Title: CLDN4 – Claudin in Sus scrofa

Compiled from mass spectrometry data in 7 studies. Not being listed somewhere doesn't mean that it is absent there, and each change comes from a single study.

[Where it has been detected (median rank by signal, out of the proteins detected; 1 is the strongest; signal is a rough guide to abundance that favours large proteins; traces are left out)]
• pancreatic ductal organoids: rank 1400 of 8300 (1 study)
• cecum: rank 1300 of 3500 (1 study)
• IPEC-J2 cells: rank 1000 of 2000 (1 study)
• lung: rank 2000 of 6100 (1 study)
• IPEC-J2 cells (Sus scrofa with Salmonella enterica): rank 1300 of 2100 (1 study)
• pancreas: rank 2400 of 6500 (2 studies, 1300 to 3500)
• jejunum: rank 2000 of 3500 (1 study)
• duodenum: rank 2200 of 3500 (1 study)
• anterior pituitary cells: rank 3900 of 6400 (1 study)